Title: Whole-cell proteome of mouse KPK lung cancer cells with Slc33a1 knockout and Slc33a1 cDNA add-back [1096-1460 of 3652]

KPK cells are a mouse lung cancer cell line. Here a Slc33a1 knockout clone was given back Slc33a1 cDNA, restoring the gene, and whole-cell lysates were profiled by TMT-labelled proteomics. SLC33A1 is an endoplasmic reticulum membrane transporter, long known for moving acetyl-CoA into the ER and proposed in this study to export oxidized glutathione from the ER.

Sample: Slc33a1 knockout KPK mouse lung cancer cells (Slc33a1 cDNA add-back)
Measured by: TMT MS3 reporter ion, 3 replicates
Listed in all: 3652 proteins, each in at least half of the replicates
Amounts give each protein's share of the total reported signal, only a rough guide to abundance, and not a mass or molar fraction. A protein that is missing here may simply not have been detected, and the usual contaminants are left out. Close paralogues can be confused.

gene name	accession	protein name	share (%)
Nfic	A0A1Y7VK55	Nuclear factor 1	0.023
Magohb	A0A023T778	Mago nashi protein	0.023
Nup62	Q63850	Nuclear pore glycoprotein p62	0.023
Cnnm4	Q69ZF7	Metal transporter CNNM4	0.023
Ppp2r5d	Q7TNL5	Serine/threonine-protein phosphatase 2A 56 kDa regulatory subunit	0.023
Picalm	Q7M6Y3	Phosphatidylinositol-binding clathrin assembly protein	0.023
Armc10	Q9D0L7	Armadillo repeat-containing protein 10	0.023
Idi1	G3XA48	Isopentenyl-diphosphate Delta-isomerase	0.023
Golga5	Q9QYE6	Golgin subfamily A member 5	0.023
Stxbp3	Q60770	Syntaxin-binding protein 3	0.023
Timm10	P62073	Mitochondrial import inner membrane translocase subunit Tim10	0.023
Srsf1	H7BX95	Serine/arginine-rich splicing factor 1	0.023
Rps26	P62855	Small ribosomal subunit protein eS26	0.023
Sqstm1	Q64337	Sequestosome-1	0.023
Supt5h	O55201	Transcription elongation factor SPT5	0.023
Plod3	Q9R0E1	Multifunctional procollagen lysine hydroxylase and glycosyltransferase LH3	0.023
Dpf2	Q61103	Zinc finger protein ubi-d4	0.023
Sec62	Q8BU14	Translocation protein SEC62	0.023
Hibch	Q8QZS1	3-hydroxyisobutyryl-CoA hydrolase, mitochondrial	0.023
Ylpm1	D3YWX2	YLP motif-containing protein 1	0.023
Golga2	E9PUQ5	Golgin subfamily A member 2	0.023
Psmd6	Q99JI4	26S proteasome non-ATPase regulatory subunit 6	0.023
Ascc3	E9PZJ8	Activating signal cointegrator 1 complex subunit 3	0.023
Bcar1	Q61140	Breast cancer anti-estrogen resistance protein 1	0.023
Sf3a2	G3UVU2	Splicing factor 3A subunit 2	0.023
Sfxn3	Q91V61	Sideroflexin-3	0.023
Mdn1	A2ANY6	Midasin	0.023
Psme1	P97371	Proteasome activator complex subunit 1	0.023
G3bp2	P97379	Ras GTPase-activating protein-binding protein 2	0.023
Tor1aip1	Q921T2	Torsin-1A-interacting protein 1	0.023
Naa25	Q8BWZ3	N-alpha-acetyltransferase 25, NatB auxiliary subunit	0.023
Erp29	P57759	Endoplasmic reticulum resident protein 29	0.023
Mtx2	O88441	Metaxin-2	0.023
Ero1a	Q8R180	ERO1-like protein alpha	0.023
Cfdp1	O88271	Craniofacial development protein 1	0.023
Capn2	O08529	Calpain-2 catalytic subunit	0.023
Sec24b	Q80ZX0	Sec24-related gene family, member B (S. cerevisiae)	0.023
Znf622	Q91VY9	Cytoplasmic 60S subunit biogenesis factor ZNF622	0.023
Mrps30	Q9D0G0	Large ribosomal subunit protein mL65	0.023
Pum3	A0A0N4SUH4	Pumilio homolog 3	0.023
Tuba1c	P68373	Tubulin alpha-1C chain	0.023
Las1l	A2BE28	Ribosomal biogenesis protein LAS1L	0.023
Tbrg4	Q91YM4	FAST kinase domain-containing protein 4	0.023
Atxn10	P28658	Ataxin-10	0.023
Sar1b	Q9CQC9	Small COPII coat GTPase SAR1B	0.022
Rpl29	P47915	Large ribosomal subunit protein eL29	0.022
Tm9sf4	Q8BH24	Transmembrane 9 superfamily member 4	0.022
Tor1a	Q9ER39	Torsin-1A	0.022
Tsr1	Q5SWD9	Pre-rRNA-processing protein TSR1 homolog	0.022
Ppp6r3	G5E8R4	Serine/threonine-protein phosphatase 6 regulatory subunit 3	0.022
Rhot2	Q8JZN7	Mitochondrial Rho GTPase 2	0.022
Rpl23	P62830	Large ribosomal subunit protein uL14	0.022
Atp5pf	P97450	ATP synthase peripheral stalk subunit F6, mitochondrial	0.022
Twf2	Q9Z0P5	Twinfilin-2	0.022
Bzw2	Q91VK1	eIF5-mimic protein 1	0.022
Plin3	Q9DBG5	Perilipin-3	0.022
Zmpste24	Q80W54	CAAX prenyl protease 1 homolog	0.022
Atp2b1	G5E829	Plasma membrane calcium-transporting ATPase 1	0.022
Hnrnph2	P70333	Heterogeneous nuclear ribonucleoprotein H2	0.022
Gba1	P17439	Lysosomal acid glucosylceramidase	0.022
Tomm34	Q9CYG7	Mitochondrial import receptor subunit TOM34	0.022
Sdc4	O35988	Syndecan-4	0.022
Osbpl11	G5E8A0	Oxysterol-binding protein	0.022
Timm50	Q9D880	Mitochondrial import inner membrane translocase subunit TIM50	0.022
Ano6	A0A2I3BPX3	Anoctamin	0.022
Vrk1	Q80X41	Serine/threonine-protein kinase VRK1	0.022
Pmpcb	Q9CXT8	Mitochondrial-processing peptidase subunit beta	0.022
Snx2	Q9CWK8	Sorting nexin-2	0.022
Atp6v1f	Q9D1K2	V-type proton ATPase subunit F	0.022
Ltbp1	Q8CG19	Latent-transforming growth factor beta-binding protein 1	0.022
Rab5a	Q9CQD1	Ras-related protein Rab-5A	0.022
Ddx23	D3Z0M9	RNA helicase	0.022
Rtf1	A2AQ19	RNA polymerase-associated protein RTF1 homolog	0.022
Nampt	Q99KQ4	Nicotinamide phosphoribosyltransferase	0.022
Rps19	Q9CZX8	Small ribosomal subunit protein eS19	0.022
Pum2	Q3UR91	Pumilio homolog 2	0.022
Grn	Q3U9N4	Progranulin	0.022
Luzp1	Q8R4U7	Leucine zipper protein 1	0.022
Nploc4	P60670	Nuclear protein localization protein 4 homolog	0.021
Usp9x	P70398	Ubiquitin carboxyl-terminal hydrolase 9X	0.021
Stx7	Q8BH40	Syntaxin-7	0.021
Arhgap1	A2AH25	Rho GTPase-activating protein 1	0.021
Atp6v0a1	K3W4T3	V-type proton ATPase subunit a	0.021
Ankfy1	Q810B6	Rabankyrin-5	0.021
Eci2	Q9WUR2	Enoyl-CoA delta isomerase 2	0.021
Tcerg1	Q8CGF7	Transcription elongation regulator 1	0.021
Pgap1	Q3UUQ7	GPI inositol-deacylase	0.021
Hdac1	O09106	Histone deacetylase 1	0.021
Tsg101	Q61187	Tumor susceptibility gene 101 protein	0.021
Rfc1	Q5U4B1	Replication factor C subunit 1	0.021
Tnpo2	Q99LG2	Transportin-2	0.021
Osbp	Q3B7Z2	Oxysterol-binding protein 1	0.021
Mrps23	Q8VE22	Small ribosomal subunit protein mS23	0.021
Arpc3	Q9JM76	Actin-related protein 2/3 complex subunit 3	0.021
Cnpy2	Q9QXT0	Protein canopy homolog 2	0.021
Phpt1	Q9DAK9	14 kDa phosphohistidine phosphatase	0.021
Cdkn2aip	Q8BI72	CDKN2A-interacting protein	0.021
Smu1	Q3UKJ7	WD40 repeat-containing protein SMU1	0.021
Ndufa5	Q9CPP6	NADH dehydrogenase [ubiquinone] 1 alpha subcomplex subunit 5	0.021
Manf	Q9CXI5	Mesencephalic astrocyte-derived neurotrophic factor	0.021
Kpna3	O35344	Importin subunit alpha-4	0.021
Slc35b2	Q91ZN5	Adenosine 3'-phospho 5'-phosphosulfate transporter 1	0.021
Gdi1	P50396	Rab GDP dissociation inhibitor alpha	0.021
Ppih	A2BGI8	Peptidyl-prolyl cis-trans isomerase	0.021
Crnkl1	P63154	Crooked neck-like protein 1	0.021
Wbp11	Q923D5	WW domain-binding protein 11	0.021
Vps29	Q9QZ88	Vacuolar protein sorting-associated protein 29	0.021
Ehd2	Q8BH64	EH domain-containing protein 2	0.021
Trim25	Q61510	E3 ubiquitin/ISG15 ligase TRIM25	0.021
Fus	P56959	RNA-binding protein FUS	0.02
Zc3hav1	D3Z5I1	Zinc finger CCCH-type antiviral protein 1	0.02
Ptpn1	P35821	Tyrosine-protein phosphatase non-receptor type 1	0.02
Hm13	Q9D8V0	Signal peptide peptidase	0.02
Lrrc47	E9PV22	Leucine-rich repeat-containing protein 47	0.02
Apoo	Q9DCZ4	MICOS complex subunit Mic26	0.02
Rbm39	Q8VH51	RNA-binding protein 39	0.02
Psma2	P49722	Proteasome subunit alpha type-2	0.02
Elob	P62869	Elongin-B	0.02
Sarnp	Q9D1J3	SAP domain-containing ribonucleoprotein	0.02
Bcam	Q9R069	Basal cell adhesion molecule	0.02
Rpl36	P47964	Large ribosomal subunit protein eL36	0.02
Septin11	A0A0J9YUL3	Septin-11	0.02
Nup54	Q8BTS4	Nuclear pore complex protein Nup54	0.02
Btaf1	E9QAE3	B-TFIID TATA-box-binding protein-associated factor 1	0.02
Fkbp7	O54998	Peptidyl-prolyl cis-trans isomerase FKBP7	0.02
Atp6v1e1	P50518	V-type proton ATPase subunit E 1	0.02
Prkar1a	Q9DBC7	cAMP-dependent protein kinase type I-alpha regulatory subunit	0.02
Wars1	P32921	Tryptophan--tRNA ligase, cytoplasmic	0.02
Drg2	Q9QXB9	Developmentally-regulated GTP-binding protein 2	0.02
Morc2a	Q69ZX6	ATPase MORC2A	0.02
Mrps5	Q99N87	Small ribosomal subunit protein uS5m	0.02
Slc35a4	A0A087WQH8	Probable UDP-sugar transporter protein SLC35A4	0.02
Luc7l	Q9CYI4	Putative RNA-binding protein Luc7-like 1	0.02
Clta	Q6PFA2	Clathrin light chain	0.02
Sdad1	A0A0R4J0B7	Protein SDA1	0.02
H2-D1	G3UZP7	H-2 class I histocompatibility antigen, D-K alpha chain	0.02
Dync1li1	Q8R1Q8	Cytoplasmic dynein 1 light intermediate chain 1	0.02
Leo1	Q5XJE5	RNA polymerase-associated protein LEO1	0.02
Tpd52	F8WHQ1	Tumor protein D52	0.02
Ubr4	A2AN08	E3 ubiquitin-protein ligase UBR4	0.02
Arpc1b	Q91Z25	Actin-related protein 2/3 complex subunit	0.02
Syne2	Q6ZWQ0	Nesprin-2	0.02
Hnrnpul2	Q00PI9	Heterogeneous nuclear ribonucleoprotein U-like protein 2	0.02
Ldah	Q8BVA5	Lipid droplet-associated hydrolase	0.02
Golph3	Q9CRA5	Golgi phosphoprotein 3	0.02
Rfc4	Q3UI84	Replication factor C subunit 4	0.02
Mri1	Q9CQT1	Methylthioribose-1-phosphate isomerase	0.02
Tmx1	Q8VBT0	Thioredoxin-related transmembrane protein 1	0.02
Atp6v0d1	P51863	V-type proton ATPase subunit d 1	0.02
Mfn1	Q811U4	Mitofusin-1	0.02
Clcc1	A2AEM2	Chloride channel CLIC-like protein 1	0.02
Ncln	Q8VCM8	BOS complex subunit NCLN	0.02
Man2a1	P27046	Alpha-mannosidase 2	0.02
Mrpl20	Q9CQL4	Large ribosomal subunit protein bL20m	0.019
Chchd4	Q8VEA4	Mitochondrial intermembrane space import and assembly protein 40	0.019
Gtpbp4	Q99ME9	GTP-binding protein 4	0.019
Gatad2b	Q8VHR5	Transcriptional repressor p66-beta	0.019
Paf1	Q8K2T8	RNA polymerase II-associated factor 1 homolog	0.019
Q9D937	Q9D937	Uncharacterized protein C11orf98 homolog	0.019
Reep5	G3X8R0	Receptor expression-enhancing protein	0.019
Arl8b	Q9CQW2	ADP-ribosylation factor-like protein 8B	0.019
Ppp4r3a	E9Q481	Serine/threonine-protein phosphatase 4 regulatory subunit 3A	0.019
Sephs1	Q8BH69	Selenide, water dikinase 1	0.019
Arf4	P61750	ADP-ribosylation factor 4	0.019
Dbnl	Q62418	Drebrin-like protein	0.019
Nae1	Q8VBW6	NEDD8-activating enzyme E1 regulatory subunit	0.019
Mprip	P97434	Myosin phosphatase Rho-interacting protein	0.019
Ube3a	O08759	Ubiquitin-protein ligase E3A	0.019
Lamp1	P11438	Lysosome-associated membrane glycoprotein 1	0.019
Mrpl3	Q99N95	Large ribosomal subunit protein uL3m	0.019
Pitpna	J3QPW1	Phosphatidylinositol transfer protein alpha isoform	0.019
Grb2	Q60631	Growth factor receptor-bound protein 2	0.019
Dync1i2	A2BFF9	Cytoplasmic dynein 1 intermediate chain 2	0.019
Idh3g	P70404	Isocitrate dehydrogenase [NAD] subunit gamma 1, mitochondrial	0.019
Prkaca	P05132	cAMP-dependent protein kinase catalytic subunit alpha	0.019
Uba3	Q8C878	NEDD8-activating enzyme E1 catalytic subunit	0.019
Txlna	Q6PAM1	Alpha-taxilin	0.019
Ranbp3	A0A3B2WCL5	Ran-binding protein 3	0.019
Zc3hc1	Q80YV2	Zinc finger C3HC-type protein 1	0.019
Ppp1r18	Q8BQ30	Phostensin	0.019
Lgmn	O89017	Legumain	0.019
Nmt2	O70311	Glycylpeptide N-tetradecanoyltransferase 2	0.019
Spcs2	A0A140LHG8	Microsomal signal peptidase 25 kDa subunit	0.019
Nfkb2	Q9WTK5	Nuclear factor NF-kappa-B p100 subunit	0.019
Tnpo3	Q6P2B1	Transportin-3	0.019
Aimp2	Q8R010	Aminoacyl tRNA synthase complex-interacting multifunctional protein 2	0.019
Jup	Q02257	Junction plakoglobin	0.019
Tubb6	Q922F4	Tubulin beta-6 chain	0.019
Rhoa	Q9QUI0	Transforming protein RhoA	0.019
Rprd1b	Q9CSU0	Regulation of nuclear pre-mRNA domain-containing protein 1B	0.019
Hars2	Q99KK9	Histidine--tRNA ligase, mitochondrial	0.019
Cyb5b	Q9CQX2	Cytochrome b5 type B	0.019
Ndufb9	Q9CQJ8	NADH dehydrogenase [ubiquinone] 1 beta subcomplex subunit 9	0.019
Fads3	Q9JJE7	Fatty acid desaturase 3	0.019
Ubqln1	Q8R317	Ubiquilin-1	0.019
Cdv3	Q4VAA2	Protein CDV3	0.019
Cdh6	P97326	Cadherin-6	0.019
Emc3	Q99KI3	ER membrane protein complex subunit 3	0.019
Cdc42bpb	Q7TT50	Serine/threonine-protein kinase MRCK beta	0.019
Ctsl	P06797	Procathepsin L	0.019
Akap1	O08715	A-kinase anchor protein 1, mitochondrial	0.019
Gemin5	A2AFQ9	Gem-associated protein 5	0.019
Surf4	Q64310	Surfeit locus protein 4	0.019
Polr2a	P08775	DNA-directed RNA polymerase II subunit RPB1	0.019
Ndufv3	Q3U422	Complex I-9kD	0.019
Mtco2	P00405	Cytochrome c oxidase subunit 2	0.019
Csnk2a2	O54833	Casein kinase II subunit alpha'	0.019
Nup133	Q8R0G9	Nuclear pore complex protein Nup133	0.018
Chchd2	Q9D1L0	Coiled-coil-helix-coiled-coil-helix domain-containing protein 2	0.018
Cotl1	Q9CQI6	Coactosin-like protein	0.018
Nsdhl	Q9R1J0	Sterol-4-alpha-carboxylate 3-dehydrogenase, decarboxylating	0.018
Hibadh	Q99L13	3-hydroxyisobutyrate dehydrogenase, mitochondrial	0.018
Nucb2	P81117	Nucleobindin-2	0.018
Sfxn1	Q99JR1	Sideroflexin-1	0.018
Cbr3	Q8K354	Carbonyl reductase [NADPH] 3	0.018
Ech1	O35459	Delta(3,5)-Delta(2,4)-dienoyl-CoA isomerase, mitochondrial	0.018
Sars2	Q9JJL8	Serine--tRNA ligase, mitochondrial	0.018
Ccdc124	Q9D8X2	Coiled-coil domain-containing protein 124	0.018
Lsm8	Q6ZWM4	U6 snRNA-associated Sm-like protein LSm8	0.018
Purb	O35295	Transcriptional regulator protein Pur-beta	0.018
Nudt21	Q9CQF3	Cleavage and polyadenylation specificity factor subunit 5	0.018
Map2k1	P31938	Dual specificity mitogen-activated protein kinase kinase 1	0.018
Slc39a7	Q31125	Zinc transporter SLC39A7	0.018
Mapk1	P63085	Mitogen-activated protein kinase 1	0.018
Smarce1	O54941	SWI/SNF-related matrix-associated actin-dependent regulator of chromatin subfamily E member 1	0.018
Ssrp1	Q08943	FACT complex subunit SSRP1	0.018
Hnrnpr	Q8VHM5	Heterogeneous nuclear ribonucleoprotein R	0.018
Wfdc2	Q9DAU7	WAP four-disulfide core domain protein 2	0.018
Sf3b4	Q8QZY9	Splicing factor 3B subunit 4	0.018
Hmgn5	Q9JL35	High mobility group nucleosome-binding domain-containing protein 5	0.018
Sh3gl1	Q62419	Endophilin-A2	0.018
Nmd3	Q99L48	60S ribosomal export protein NMD3	0.018
Agfg1	A0A087WR52	Arf-GAP domain and FG repeat-containing protein 1	0.018
Eif3k	Q9DBZ5	Eukaryotic translation initiation factor 3 subunit K	0.018
Cavin1	O54724	Caveolae-associated protein 1	0.018
Noc2l	J3QK52	Nucleolar complex protein 2 homolog	0.018
U2surp	Q6NV83	U2 snRNP-associated SURP motif-containing protein	0.018
Got1	P05201	Aspartate aminotransferase, cytoplasmic	0.018
Prdx4	O08807	Peroxiredoxin-4	0.018
Minpp1	Q9Z2L6	Multiple inositol polyphosphate phosphatase 1	0.018
Mcl1	P97287	Induced myeloid leukemia cell differentiation protein Mcl-1 homolog	0.018
Zwint	Q9CQU5	Outer kinetochore KNL1 complex subunit ZWINT	0.018
Poldip2	Q91VA6	Polymerase delta-interacting protein 2	0.018
Pigt	Q8BXQ2	GPI-anchor transamidase component PIGT	0.018
Epb41	A2A841	Protein 4.1	0.018
Ethe1	Q9DCM0	Persulfide dioxygenase ETHE1, mitochondrial	0.018
Specc1	A0A0J9YUR2	Cytospin-B	0.018
Spcs1	Q9D958	Signal peptidase complex subunit 1	0.018
Lrrc8c	Q8R502	Volume-regulated anion channel subunit LRRC8C	0.018
Kpna4	A0A0B4J1E7	Importin subunit alpha-3	0.018
Ca5b	Q9QZA0	Carbonic anhydrase 5B, mitochondrial	0.018
Cmas	A0A0R4J0B4	CMP-N-acetylneuraminic acid synthase	0.018
Tm9sf3	Q9ET30	Transmembrane 9 superfamily member 3	0.018
Slc25a1	Q8JZU2	Tricarboxylate transport protein, mitochondrial	0.018
Sbds	P70122	Ribosome maturation protein SBDS	0.018
Gigyf2	Q6Y7W8	GRB10-interacting GYF protein 2	0.018
Celf2	S4R1S7	CUGBP Elav-like family member 2	0.018
Mrpl40	Q9Z2Q5	Large ribosomal subunit protein mL40	0.018
Cops7a	Q9CZ04	COP9 signalosome complex subunit 7a	0.018
Nup58	Q8R332	Nucleoporin p58/p45	0.018
Arl6ip5	Q8R5J9	PRA1 family protein 3	0.018
Tkfc	Q8VC30	Triokinase/FMN cyclase	0.018
Ankle2	Q6P1H6	Ankyrin repeat and LEM domain-containing protein 2	0.017
Smarcb1	Q9Z0H3	SWI/SNF-related matrix-associated actin-dependent regulator of chromatin subfamily B member 1	0.017
Aup1	Q3U3K9	Ancient ubiquitous protein 1	0.017
Mtarc2	Q922Q1	Mitochondrial amidoxime reducing component 2	0.017
Cndp2	Q9D1A2	Cytosolic non-specific dipeptidase	0.017
Rsl1d1	Q8BVY0	Ribosomal L1 domain-containing protein 1	0.017
Gsn	P13020	Gelsolin	0.017
Nans	Q99J77	N-acetylneuraminate-9-phosphate synthase	0.017
H4c1	P62806	Histone H4	0.017
Rbm17	Q8JZX4	Splicing factor 45	0.017
Sf1	Q64213	Splicing factor 1	0.017
Rps15a	P62245	Small ribosomal subunit protein uS8	0.017
Rpusd4	Q9CWX4	Pseudouridylate synthase RPUSD4, mitochondrial	0.017
Exosc10	P56960	Exosome complex component 10	0.017
Ilf2	Q9CXY6	Interleukin enhancer-binding factor 2	0.017
Npc2	Q9Z0J0	NPC intracellular cholesterol transporter 2	0.017
S100a1	P56565	Protein S100-A1	0.017
Dnajb1	Q9QYJ3	DnaJ homolog subfamily B member 1	0.017
Setd3	Q91WC0	Actin-histidine N-methyltransferase	0.017
Adam9	A0A140LHU0	Disintegrin and metalloproteinase domain-containing protein 9	0.017
Ptges2	Q8BWM0	Prostaglandin E synthase 2	0.017
Flot2	Q5SS83	Flotillin	0.017
Mbnl1	G3X9Q0	Muscleblind-like protein 1	0.017
Srm	Q64674	Spermidine synthase	0.017
Prmt5	A0A0R4J049	Protein arginine N-methyltransferase 5	0.017
Btf3l4	Q9CQH7	Transcription factor BTF3 homolog 4	0.017
Isyna1	Q9JHU9	Inositol-3-phosphate synthase 1	0.017
Ndufa12	A0A0R4J275	NADH dehydrogenase [ubiquinone] 1 alpha subcomplex subunit 12	0.017
Pqbp1	Q91VJ5	Polyglutamine-binding protein 1	0.017
Gnpat	P98192	Dihydroxyacetone phosphate acyltransferase	0.017
Nelfb	A0A5H1ZRL3	Negative elongation factor B	0.017
Iws1	Q8C1D8	Protein IWS1 homolog	0.017
Abcb10	Q9JI39	ATP-binding cassette sub-family B member 10, mitochondrial	0.017
Cycs	P62897	Cytochrome c, somatic	0.017
Gorasp2	Q99JX3	Golgi reassembly-stacking protein 2	0.017
Smarcd2	Q99JR8	SWI/SNF-related matrix-associated actin-dependent regulator of chromatin subfamily D member 2	0.017
Nenf	Q9CQ45	Neudesin	0.017
Rin1	A0A2C9F2A2	Ras and Rab interactor 1	0.017
Trmt10c	Q3UFY8	tRNA methyltransferase 10 homolog C	0.017
Luc7l3	Q5SUF2	Luc7-like protein 3	0.017
Rpl35	Q6ZWV7	Large ribosomal subunit protein uL29	0.017
Washc5	Q8C2E7	WASH complex subunit 5	0.017
Nudt8	Q9CR24	Mitochondrial coenzyme A diphosphatase NUDT8	0.017
Ppp1r7	Q3UM45	Protein phosphatase 1 regulatory subunit 7	0.017
Pnpla6	Q3TRM4	Patatin-like phospholipase domain-containing protein 6	0.017
Lta4h	P24527	Leukotriene A-4 hydrolase	0.017
Nup160	Q9Z0W3	Nuclear pore complex protein Nup160	0.017
Pold1	P52431	DNA polymerase delta catalytic subunit	0.017
Umps	P13439	Uridine 5'-monophosphate synthase	0.017
Rpl34	Q9D1R9	Large ribosomal subunit protein eL34	0.017
Jpt1	P97825	Jupiter microtubule associated homolog 1	0.017
Trnt1	Q8K1J6	CCA tRNA nucleotidyltransferase 1, mitochondrial	0.017
Gcdh	A0A0A0MQ68	Glutaryl-CoA dehydrogenase, mitochondrial	0.017
Mrpl41	Q9CQN7	Large ribosomal subunit protein mL41	0.017
Trmt6	Q8CE96	tRNA (adenine(58)-N(1))-methyltransferase non-catalytic subunit TRM6	0.017
Clasp1	A0A087WNW8	CLIP-associating protein 1	0.017
Pcx	E9QPD7	Pyruvate carboxylase	0.017
Sfr1	Q8BP27	Swi5-dependent recombination DNA repair protein 1 homolog	0.017
Rps14	P62264	Small ribosomal subunit protein uS11	0.017
Cav1	P49817	Caveolin-1	0.017
Ano10	Q8BH79	Anoctamin-10	0.016
Atp1b3	P97370	Sodium/potassium-transporting ATPase subunit beta-3	0.016
Lmnb2	A0A0R4J0Q5	Lamin-B2	0.016
Bcat2	O35855	Branched-chain-amino-acid aminotransferase, mitochondrial	0.016
Poldip3	Q8BG81	Polymerase delta-interacting protein 3	0.016
Timm23	Q9CXU4	Mitochondrial import inner membrane translocase subunit TIM23	0.016
Ptrh2	Q8R2Y8	Peptidyl-tRNA hydrolase 2, mitochondrial	0.016
Ap1g1	Q8CBB7	AP-1 complex subunit gamma	0.016
Slc38a2	Q8CFE6	Sodium-coupled neutral amino acid symporter 2	0.016
Glo1	Q9CPU0	Lactoylglutathione lyase	0.016
Irgm1	Q60766	Immunity-related GTPase family M protein 1	0.016
Fam162a	Q9D6U8	Protein FAM162A	0.016
Dhrs7b	Q99J47	Dehydrogenase/reductase SDR family member 7B	0.016
Trmt1	Q3TX08	tRNA (guanine(26)-N(2))-dimethyltransferase	0.016
Srsf6	Q3TWW8	Serine/arginine-rich splicing factor 6	0.016
Eef1e1	Q9D1M4	Eukaryotic translation elongation factor 1 epsilon-1	0.016
Tmed9	Q99KF1	Transmembrane emp24 domain-containing protein 9	0.016
Gabarapl2	P60521	Gamma-aminobutyric acid receptor-associated protein-like 2	0.016
Mrto4	Q9D0I8	mRNA turnover protein 4 homolog	0.016
Fnbp4	A0A0R4IZZ6	Formin-binding protein 4	0.016
Uba6	Q8C7R4	Ubiquitin-like modifier-activating enzyme 6	0.016
Gemin4	Q6P6L6	Gem (Nuclear organelle) associated protein 4	0.016
Rprd1a	Q8VDS4	Regulation of nuclear pre-mRNA domain-containing protein 1A	0.016
Snrpa	Q62189	U1 small nuclear ribonucleoprotein A	0.016
Csnk2b	P67871	Casein kinase II subunit beta	0.016
Ppp2cb	P62715	Serine/threonine-protein phosphatase 2A catalytic subunit beta isoform	0.016
Mavs	Q8VCF0	Mitochondrial antiviral-signaling protein	0.016
Acaca	Q5SWU9	Acetyl-CoA carboxylase 1	0.016
Copz1	P61924	Coatomer subunit zeta-1	0.016
Ppat	Q8CIH9	Amidophosphoribosyltransferase	0.016
Eif4h	Q9WUK2	Eukaryotic translation initiation factor 4H	0.016
Hmgn1	P18608	Non-histone chromosomal protein HMG-14	0.016
Adk	P55264	Adenosine kinase	0.016
Erbin	Q80TH2	Erbin	0.016
Mia2	A0A1W2P711	Melanoma inhibitory activity protein 2	0.016
Pafah1b2	Q61206	Platelet-activating factor acetylhydrolase IB subunit alpha2	0.016
Srsf2	Q62093	Serine/arginine-rich splicing factor 2	0.016
Mov10	D3YVL0	RNA helicase	0.016
Mtx1	F7C846	Metaxin-1	0.016
Dcakd	Q8BHC4	Dephospho-CoA kinase domain-containing protein	0.016
Baz1a	G3UWZ0	Bromodomain adjacent to zinc finger domain protein 1A	0.016
Zc3h4	Q6ZPZ3	Zinc finger CCCH domain-containing protein 4	0.016
Cops4	O88544	COP9 signalosome complex subunit 4	0.016